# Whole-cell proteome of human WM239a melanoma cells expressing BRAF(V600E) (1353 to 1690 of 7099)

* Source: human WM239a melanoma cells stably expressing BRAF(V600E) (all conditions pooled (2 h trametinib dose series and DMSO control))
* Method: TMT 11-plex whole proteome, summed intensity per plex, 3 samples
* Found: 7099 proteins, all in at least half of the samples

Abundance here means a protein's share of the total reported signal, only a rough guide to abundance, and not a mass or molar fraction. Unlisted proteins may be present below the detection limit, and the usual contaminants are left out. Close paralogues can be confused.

gene	amount (ppm)
YBX3	110
BLMH	110
RBM25	110
STUB1	110
PMM2	110
SLC25A24	110
ACY1	110
YKT6	110
SPART	110
USP9X	110
FHOD1	110
ZRANB2	110
IDH2	110
SEC23B	110
MTCH2	110
STK24	110
NIPSNAP2	110
AP1M1	110
KIFC1	110
MBNL1	110
BAG2	110
PDCD10	110
ALDH6A1	110
FDFT1	110
SORT1	110
RBM28	110
NCSTN	110
GSTM4	110
ARFGEF2	110
CFL2	110
MKI67	110
SYAP1	110
TIMP3	110
ARF5	110
ACIN1	110
EPS8	110
NUP153	110
POLR2B	110
RDH11	110
PC	110
TBL3	110
HTATIP2	110
MPZ	110
NCAPG	110
NSFL1C	110
TMEM33	110
SYMPK	110
THOP1	110
RBM8A	110
ACSL4	110
SART3	110
CRK	110
MSI2	100
DOCK10	100
ARHGAP5	100
ALDH3A2	100
MYO10	100
TFG	100
RAB3GAP1	100
XPO5	100
TRMT10C	100
SARNP	100
TIMM13	100
RPLP1	100
OAT	100
CLTB	100
ELOC	100
DAP3	100
MRPS22	100
CDK12	100
TBL2	100
RIF1	100
CBFB	100
CD109	100
CPT1A	100
HINT2	100
USP10	100
DIS3	100
FDXR	100
LIMA1	100
OSBP	100
GET3	100
TNC	100
DDX54	100
SON	100
PHF5A	100
PITRM1	100
NAXE	100
DDX39A	100
REEP5	100
DNAJA2	100
FAM98A	100
ERC1	100
MYO9B	100
NAA50	100
LOXL4	100
NPC1	100
DDX47	100
TUBB6	100
ECHDC1	100
BTF3L4	100
CPVL	100
LBR	99
NRAS	99
MAN2B1	99
CHMP4B	99
MRPS9	99
ACAD9	99
RNF213	99
PRKACB	99
PMVK	99
MAGT1	98
SHMT1	98
SCCPDH	98
SERPINB6	98
CDK5RAP3	98
UBLCP1	98
DYNLRB1/DYNLRB2	98
SEC24A	98
NCAPH	98
UTP15	98
CEBPZ	98
MYO5A	98
LACTB2	97
EDC4	97
TBC1D4	97
TNPO3	97
RBM12B	97
PPP1R12A	97
COPS6	97
DRG2	97
POLR1A	97
TRMT112	97
HERC2	97
PTGES2	97
MSH6	96
ATP6V1D	96
NSD1	96
ITPR3	96
SNU13	96
CUL5	96
ATG3	96
AK3	96
BRIX1	96
NDUFA9	96
NDUFA8	96
SMU1	96
ITGB5	95
SRSF5	95
NSDHL	95
SNRPD1	95
MTRF1	95
PLP2	95
WDR12	95
RAE1	95
AFDN	94
CDK6	94
KRR1	94
SNW1	93
PAPOLA	93
SEPTIN8	93
KDELR1/KDELR2	93
PPIH	93
MTA1	92
NUP62	92
RBM4	92
DAZAP1	92
MYL6B	92
PTRHD1	92
COX7B	92
MRPL11	92
CIT	92
ANXA7	92
VPS29	92
HMGCS1	91
HNRNPH2	91
TRIM25	91
SPCS3	91
CSK	91
UBFD1	91
SOAT1	91
U2AF1	91
SUN2	91
PTCD3	91
CLIP1	91
NUP54	91
NUP50	91
MYG1	91
PRP4K	91
MIA3	90
PTRH2	90
ARFIP1	90
ARMC6	90
ADRM1	90
RPL7L1	89
IDI1	89
HIBCH	89
MMUT	89
PLOD1	89
MAP2K1	89
SOX10	89
UBE3A	88
ILK	88
UAP1L1	88
ACOT9	88
GOLIM4	88
ANKFY1	88
HLA-C	88
AP2A2	88
M6PR	88
TRIM9	88
TSFM	88
ATP6V1F	87
SAFB2	87
FERMT2	87
TIPRL	87
NOL11	87
TMEM214	87
RFC4	87
YTHDC2	87
BROX	87
PDS5A	87
ZPR1	87
TDRD7	87
TOMM22	87
ELP1	87
USP15	87
TANC1	87
SLTM	86
SQSTM1	86
GRB2	86
KIF23	86
SPARC	86
RMDN1	86
NDUFV2	86
FNDC3A	86
CCAR1	86
RBM10	86
MDN1	86
POFUT1	86
SEC62	86
NDUFA13	85
PUM3	85
ADI1	85
RAB35	85
METAP1	85
NCBP1	85
GATD3	85
GNL2	85
SART1	84
NUP133	84
TRPV2	84
FIP1L1	84
FADS2	84
SNRPC	84
PCNP	83
SUMF2	83
ACOT1/ACOT2	83
HBS1L	83
PALS2	83
NUP107	83
BCAP29	83
ACAA1	83
CSTF2	83
NAGK	83
RB1	83
HMOX2	83
RSU1	82
NDUFB11	82
ATM	82
MAP1S	82
ATL2	82
CCDC124	82
FKBP2	82
PDXDC1	81
DDX23	81
UBXN1	81
IRGQ	81
FIS1	81
AKAP1	81
MTHFD2	81
POLDIP3	81
HECTD1	81
PARVA	81
TNS3	80
RAB11FIP1	80
VTA1	80
RHOC	80
PPIF	80
ZNF326	80
CHMP2A	80
USP39	80
HEATR3	80
GPC6	80
ABHD14B	80
IGSF3	80
AASDHPPT	80
REXO2	80
YTHDF2	79
SLC1A4	79
IDE	79
ATP5MG	79
GRHPR	79
JPT2	79
NOLC1	79
RAB21	79
ZW10	79
PRRC1	79
CSTF3	79
VGF	79
HIBADH	79
COPS5	79
TIGAR	79
CMBL	78
SLC7A5	78
PDLIM7	78
ZNF622	78
NEK7	77
TBL1XR1	77
RNPS1	77
NDUFA10	77
NTPCR	77
NMD3	77
SEC23IP	77
GPS1	77
PSME4	77
TBCB	77
WDFY1	77
TSG101	77
UBAP2	77
STX3	77
MMP14	77
PLPBP	76
SYPL1	76
GTF2F2	76
FAF1	76
CDC73	76
NDUFS4	76